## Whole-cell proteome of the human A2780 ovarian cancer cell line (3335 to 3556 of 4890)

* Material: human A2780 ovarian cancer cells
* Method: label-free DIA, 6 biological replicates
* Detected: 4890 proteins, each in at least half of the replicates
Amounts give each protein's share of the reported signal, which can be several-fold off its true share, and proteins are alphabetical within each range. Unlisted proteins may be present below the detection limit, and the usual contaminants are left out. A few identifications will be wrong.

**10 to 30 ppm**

| symbol | accession | protein name |
| --- | --- | --- |
| AATF | Q9NY61 | Protein AATF |
| ABCC4 | O15439 | ATP-binding cassette sub-family C member 4 |
| ABR | Q12979 | Active breakpoint cluster region-related protein |
| ACSF2 | Q96CM8 | Medium-chain acyl-CoA ligase ACSF2, mitochondrial |
| ACTA2/ACTG2 | P62736 | Actin, aortic smooth muscle |
| AFF4 | Q9UHB7 | AF4/FMR2 family member 4 |
| AGO1 | Q9UL18 | Protein argonaute-1 |
| AIDA | Q96BJ3 | Axin interactor, dorsalization-associated protein |
| AKR7A2 | O43488 | Aflatoxin B1 aldehyde reductase member 2 |
| ANAPC2 | Q9UJX6 | Anaphase-promoting complex subunit 2 |
| ANKRD28 | O15084 | Serine/threonine-protein phosphatase 6 regulatory ankyrin repeat subunit A |
| AP3S2 | P59780 | AP-3 complex subunit sigma-2 |
| APOBEC3C | Q9NRW3 | DNA dC->dU-editing enzyme APOBEC-3C |
| ARFGEF1 | Q9Y6D6 | Brefeldin A-inhibited guanine nucleotide-exchange protein 1 |
| ARFIP1 | P53367 | Arfaptin-1 |
| ARFIP2 | P53365 | Arfaptin-2 |
| ARL6IP6 | Q8N6S5 | ADP-ribosylation factor-like protein 6-interacting protein 6 |
| ARMC6 | Q6NXE6 | Armadillo repeat-containing protein 6 |
| ARRB2 | P32121 | Beta-arrestin-2 |
| ASCC1 | Q8N9N2 | Activating signal cointegrator 1 complex subunit 1 |
| ASL | P04424 | Argininosuccinate lyase |
| ATG7 | O95352 | Ubiquitin-like modifier-activating enzyme ATG7 |
| ATG9A | Q7Z3C6 | Autophagy-related protein 9A |
| ATP6AP1 | Q15904 | V-type proton ATPase subunit S1 |
| ATXN7L3B | Q96GX2 | Ataxin-7-like protein 3B |
| AUP1 | Q9Y679 | Lipid droplet-regulating VLDL assembly factor AUP1 |
| BABAM1 | Q9NWV8 | BRISC and BRCA1-A complex member 1 |
| BAG3 | O95817 | BAG family molecular chaperone regulator 3 |
| BCR | P11274 | Breakpoint cluster region protein |
| BET1L | Q9NYM9 | BET1-like protein |
| BLOC1S1 | P78537 | Biogenesis of lysosome-related organelles complex 1 subunit 1 |
| BPTF | Q12830 | Nucleosome-remodeling factor subunit BPTF |
| BRI3BP | Q8WY22 | BRI3-binding protein |
| BRIX1 | Q8TDN6 | Ribosome biogenesis protein BRX1 homolog |
| BUD31 | P41223 | Protein BUD31 homolog |
| C1orf52 | Q8N6N3 | UPF0690 protein C1orf52 |
| C5orf22 | Q49AR2 | UPF0489 protein C5orf22 |
| C9orf78 | Q9NZ63 | Splicing factor C9orf78 |
| CD46 | P15529 | Membrane cofactor protein |
| CDK5RAP3 | Q96JB5 | CDK5 regulatory subunit-associated protein 3 |
| CHAF1A | Q13111 | Chromatin assembly factor 1 subunit A |
| CIAO2A | Q9H5X1 | Cytosolic iron-sulfur assembly component 2A |
| CLPTM1 | O96005 | Putative lipid scramblase CLPTM1 |
| CMAS | Q8NFW8 | N-acylneuraminate cytidylyltransferase |
| COL5A2 | P05997 | Collagen alpha-2(V) chain |
| COX7A2L | O14548 | Cytochrome c oxidase subunit 7A2-like, mitochondrial |
| CRLF3 | Q8IUI8 | Cytokine receptor-like factor 3 |
| CSRP2 | Q16527 | Cysteine and glycine-rich protein 2 |
| CTDSPL2 | Q05D32 | CTD small phosphatase-like protein 2 |
| CTNNA1 | P35221 | Catenin alpha-1 |
| CTSA | P10619 | Lysosomal protective protein |
| CYBRD1 | Q53TN4 | Plasma membrane ascorbate-dependent reductase CYBRD1 |
| DCTN5 | Q9BTE1 | Dynactin subunit 5 |
| DDRGK1 | Q96HY6 | DDRGK domain-containing protein 1 |
| DDX52 | Q9Y2R4 | Probable ATP-dependent RNA helicase DDX52 |
| DDX60 | Q8IY21 | Probable ATP-dependent RNA helicase DDX60 |
| DECR2 | Q9NUI1 | Peroxisomal 2,4-dienoyl-CoA reductase [(3E)-enoyl-CoA-producing] |
| DENND2A | Q9ULE3 | DENN domain-containing protein 2A |
| DERL2 | Q9GZP9 | Derlin-2 |
| DHX8 | Q14562 | ATP-dependent RNA helicase DHX8 |
| DIP2B | Q9P265 | Disco-interacting protein 2 homolog B |
| DPM3 | Q9P2X0 | Dolichol-phosphate mannosyltransferase subunit 3 |
| DR1 | Q01658 | Protein Dr1 |
| FAM114A2 | Q9NRY5 | Protein FAM114A2 |
| FASTKD2 | Q9NYY8 | FAST kinase domain-containing protein 2, mitochondrial |
| FBXL8 | Q96CD0 | F-box/LRR-repeat protein 8 |
| FCF1 | Q9Y324 | rRNA-processing protein FCF1 homolog |
| FECH | P22830 | Ferrochelatase, mitochondrial |
| FXR2 | P51116 | RNA-binding protein FXR2 |
| GADD45GIP1 | Q8TAE8 | Large ribosomal subunit protein mL64 |
| GATC | O43716 | Glutamyl-tRNA(Gln) amidotransferase subunit C, mitochondrial |
| GGCX | P38435 | Vitamin K-dependent gamma-carboxylase |
| GLDC | P23378 | Glycine dehydrogenase (decarboxylating), mitochondrial |
| GOLM2 | Q6P4E1 | Protein GOLM2 |
| GOLPH3 | Q9H4A6 | Golgi phosphoprotein 3 |
| GPD1L | Q8N335 | Glycerol-3-phosphate dehydrogenase 1-like protein |
| GPR89A/GPR89B | B7ZAQ6 | Golgi pH regulator A |
| GSDME | O60443 | Gasdermin-E |
| GTF3C3 | Q9Y5Q9 | General transcription factor 3C polypeptide 3 |
| HBS1L | Q9Y450 | HBS1-like protein |
| HDHD3 | Q9BSH5 | Haloacid dehalogenase-like hydrolase domain-containing protein 3 |
| HIBCH | Q6NVY1 | 3-hydroxyisobutyryl-CoA hydrolase, mitochondrial |
| HIP1 | O00291 | Huntingtin-interacting protein 1 |
| HSD17B8 | Q92506 | (3R)-3-hydroxyacyl-CoA dehydrogenase |
| HSPA13 | P48723 | Heat shock 70 kDa protein 13 |
| HTT | P42858 | Huntingtin |
| IBA57 | Q5T440 | Iron-sulfur cluster assembly factor IBA57, mitochondrial |
| IFT27 | Q9BW83 | Intraflagellar transport protein 27 homolog |
| IRF2BP2 | Q7Z5L9 | Interferon regulatory factor 2-binding protein 2 |
| KATNA1 | O75449 | Katanin p60 ATPase-containing subunit A1 |
| KDM2A | Q9Y2K7 | Lysine-specific demethylase 2A |
| KIAA0930 | Q6ICG6 | Uncharacterized protein KIAA0930 |
| KIF14 | Q15058 | Kinesin-like protein KIF14 |
| KIF2C | Q99661 | Kinesin-like protein KIF2C |
| L2HGDH | Q9H9P8 | L-2-hydroxyglutarate dehydrogenase, mitochondrial |
| LAMA2 | P24043 | Laminin subunit alpha-2 |
| LANCL2 | Q9NS86 | LanC-like protein 2 |
| LCLAT1 | Q6UWP7 | Lysocardiolipin acyltransferase 1 |
| LMAN2L | Q9H0V9 | VIP36-like protein |
| LRRC41 | Q15345 | Leucine-rich repeat-containing protein 41 |
| LTV1 | Q96GA3 | Protein LTV1 homolog |
| LUC7L | Q9NQ29 | Putative RNA-binding protein Luc7-like 1 |
| LXN | Q9BS40 | Latexin |
| MAP4K5 | Q9Y4K4 | Mitogen-activated protein kinase kinase kinase kinase 5 |
| MAP7D3 | Q8IWC1 | MAP7 domain-containing protein 3 |
| MBNL1 | Q9NR56 | Muscleblind-like protein 1 |
| MCAM | P43121 | Cell surface glycoprotein MUC18 |
| MFN2 | O95140 | Mitofusin-2 |
| MGMT | P16455 | Methylated-DNA--protein-cysteine methyltransferase |
| MORF4L2 | Q15014 | Mortality factor 4-like protein 2 |
| MRC2 | Q9UBG0 | C-type mannose receptor 2 |
| MRPL4 | Q9BYD3 | Large ribosomal subunit protein uL4m |
| MRPL57 | Q9BQC6 | Large ribosomal subunit protein mL63 |
| MRPS9 | P82933 | Small ribosomal subunit protein uS9m |
| MTCH1 | Q9NZJ7 | Mitochondrial carrier homolog 1 |
| MVK | Q03426 | Mevalonate kinase |
| MYO18A | Q92614 | Unconventional myosin-XVIIIa |
| MYO9B | Q13459 | Unconventional myosin-IXb |
| MZT2A | Q6P582 | Mitotic-spindle organizing protein 2A |
| NCAPG2 | Q86XI2 | Condensin-2 complex subunit G2 |
| NCK2 | O43639 | Cytoplasmic protein NCK2 |
| NDC80 | O14777 | Kinetochore protein NDC80 homolog |
| NEO1 | Q92859 | Neogenin |
| NFKB1 | P19838 | Nuclear factor NF-kappa-B p105 subunit |
| NFYC | Q13952 | Nuclear transcription factor Y subunit gamma |
| NIPSNAP3A | Q9UFN0 | Protein NipSnap homolog 3A |
| NKRF | O15226 | NF-kappa-B-repressing factor |
| NOP16 | Q9Y3C1 | Nucleolar protein 16 |
| NRBP1 | Q9UHY1 | Nuclear receptor-binding protein |
| NUDT4 | Q9NZJ9 | Diphosphoinositol polyphosphate phosphohydrolase 2 |
| NUP58 | Q9BVL2 | Nucleoporin p58/p45 |
| OARD1 | Q9Y530 | ADP-ribose glycohydrolase OARD1 |
| OSBPL11 | Q9BXB4 | Oxysterol-binding protein-related protein 11 |
| OSBPL8 | Q9BZF1 | Oxysterol-binding protein-related protein 8 |
| P3H4 | Q92791 | Endoplasmic reticulum protein SC65 |
| PAK4 | O96013 | Serine/threonine-protein kinase PAK 4 |
| PARD3 | Q8TEW0 | Partitioning defective 3 homolog |
| PARD6B | Q9BYG5 | Partitioning defective 6 homolog beta |
| PARVB/PARVA | Q9HBI1 | Beta-parvin |
| PDK1 | Q15118 | [Pyruvate dehydrogenase (acetyl-transferring)] kinase isozyme 1, mitochondrial |
| PEA15 | Q15121 | Astrocytic phosphoprotein PEA-15 |
| PEX16 | Q9Y5Y5 | Peroxisomal membrane protein PEX16 |
| PFKFB2 | O60825 | 6-phosphofructo-2-kinase/fructose-2,6-bisphosphatase 2 |
| PHYHD1 | Q5SRE7 | Phytanoyl-CoA dioxygenase domain-containing protein 1 |
| PI4K2A | Q9BTU6 | Phosphatidylinositol 4-kinase type 2-alpha |
| PIGT | Q969N2 | GPI-anchor transamidase component PIGT |
| PIP5K1A | Q99755 | Phosphatidylinositol 4-phosphate 5-kinase type-1 alpha |
| PITRM1 | Q5JRX3 | Presequence protease, mitochondrial |
| PLXNB2 | O15031 | Plexin-B2 |
| POLR1A | O95602 | DNA-directed RNA polymerase I subunit RPA1 |
| PPAN | Q9NQ55 | Suppressor of SWI4 1 homolog |
| PRKAR1B | P31321 | cAMP-dependent protein kinase type I-beta regulatory subunit |
| PTGR3 | Q8N4Q0 | Prostaglandin reductase 3 |
| PTP4A2/PTP4A1 | Q12974 | Protein tyrosine phosphatase type IVA 2 |
| PTPN12 | Q05209 | Tyrosine-protein phosphatase non-receptor type 12 |
| PTRH2 | Q9Y3E5 | Peptidyl-tRNA hydrolase 2, mitochondrial |
| RAB5B | P61020 | Ras-related protein Rab-5B |
| RAB6B | Q9NRW1 | Ras-related protein Rab-6B |
| RASA1 | P20936 | Ras GTPase-activating protein 1 |
| RB1 | P06400 | Retinoblastoma-associated protein |
| RBM33 | Q96EV2 | RNA-binding protein 33 |
| RBM6 | P78332 | RNA-binding protein 6 |
| RHOT1 | Q8IXI2 | Mitochondrial Rho GTPase 1 |
| RIN1 | Q13671 | Ras and Rab interactor 1 |
| RIPK2 | O43353 | Receptor-interacting serine/threonine-protein kinase 2 |
| RNF20 | Q5VTR2 | E3 ubiquitin-protein ligase BRE1A |
| RPF1 | Q9H9Y2 | Ribosome production factor 1 |
| RPP38 | P78345 | Ribonuclease P protein subunit p38 |
| RPS15 | P62841 | Small ribosomal subunit protein uS19 |
| RPTOR | Q8N122 | Regulatory-associated protein of mTOR |
| RPUSD2 | Q8IZ73 | Pseudouridylate synthase RPUSD2 |
| SCAF8 | Q9UPN6 | SR-related and CTD-associated factor 8 |
| SDAD1 | Q9NVU7 | Protein SDA1 homolog |
| SDF4 | Q9BRK5 | 45 kDa calcium-binding protein |
| SETD1A | O15047 | Histone-lysine N-methyltransferase SETD1A |
| SFSWAP | Q12872 | Splicing factor, suppressor of white-apricot homolog |
| SGPL1 | O95470 | Sphingosine-1-phosphate lyase 1 |
| SH3KBP1 | Q96B97 | SH3 domain-containing kinase-binding protein 1 |
| SIRT1 | Q96EB6 | NAD-dependent protein deacetylase sirtuin-1 |
| SLC16A3 | O15427 | Monocarboxylate transporter 4 |
| SLC37A3 | Q8NCC5 | Sugar phosphate exchanger 3 |
| SLC38A1 | Q9H2H9 | Sodium-coupled neutral amino acid symporter 1 |
| SLC38A2 | Q96QD8 | Sodium-coupled neutral amino acid symporter 2 |
| SLC7A2 | P52569 | Cationic amino acid transporter 2 |
| SMARCC2 | Q8TAQ2 | SWI/SNF complex subunit SMARCC2 |
| SNX9 | Q9Y5X1 | Sorting nexin-9 |
| SPRY2 | O43597 | Protein sprouty homolog 2 |
| SRC | P12931 | Proto-oncogene tyrosine-protein kinase Src |
| STAG2 | Q8N3U4 | Cohesin subunit SA-2 |
| STAMBP | O95630 | STAM-binding protein |
| STK39 | Q9UEW8 | STE20/SPS1-related proline-alanine-rich protein kinase |
| STX5 | Q13190 | Syntaxin-5 |
| SYDE1 | Q6ZW31 | Rho GTPase-activating protein SYDE1 |
| SYNM | O15061 | Synemin |
| TBC1D4 | O60343 | TBC1 domain family member 4 |
| TCAF1 | Q9Y4C2 | TRPM8 channel-associated factor 1 |
| TDP1 | Q9NUW8 | Tyrosyl-DNA phosphodiesterase 1 |
| TEX264 | Q9Y6I9 | Testis-expressed protein 264 |
| TGS1 | Q96RS0 | Trimethylguanosine synthase |
| TMEM87A | Q8NBN3 | Transmembrane protein 87A |
| TRAPPC6B | Q86SZ2 | Trafficking protein particle complex subunit 6B |
| TRIM33 | Q9UPN9 | E3 ubiquitin-protein ligase TRIM33 |
| TRIM71 | Q2Q1W2 | E3 ubiquitin-protein ligase TRIM71 |
| TSEN15 | Q8WW01 | tRNA-splicing endonuclease subunit Sen15 |
| UBAP2 | Q5T6F2 | Ubiquitin-associated protein 2 |
| UFSP2 | Q9NUQ7 | Ufm1-specific protease 2 |
| URB2 | Q14146 | Unhealthy ribosome biogenesis protein 2 homolog |
| USP3 | Q9Y6I4 | Ubiquitin carboxyl-terminal hydrolase 3 |
| USP46 | P62068 | Ubiquitin carboxyl-terminal hydrolase 46 |
| UTP25 | Q68CQ4 | U3 small nucleolar RNA-associated protein 25 homolog |
| VANGL1 | Q8TAA9 | Vang-like protein 1 |
| VPS18 | Q9P253 | Vacuolar protein sorting-associated protein 18 homolog |
| VPS26B | Q4G0F5 | Vacuolar protein sorting-associated protein 26B |
| VPS33A | Q96AX1 | Vacuolar protein sorting-associated protein 33A |
| VPS4B | O75351 | Vacuolar protein sorting-associated protein 4B |
| VPS52 | Q8N1B4 | Vacuolar protein sorting-associated protein 52 homolog |
| WASHC5 | Q12768 | WASH complex subunit 5 |
| WDR46 | O15213 | WD repeat-containing protein 46 |
| WIZ | O95785 | Protein Wiz |
| XPC | Q01831 | DNA repair protein complementing XP-C cells |
| ZNF706 | Q9Y5V0 | Zinc finger protein 706 |
| ZPR1 | O75312 | Zinc finger protein ZPR1 |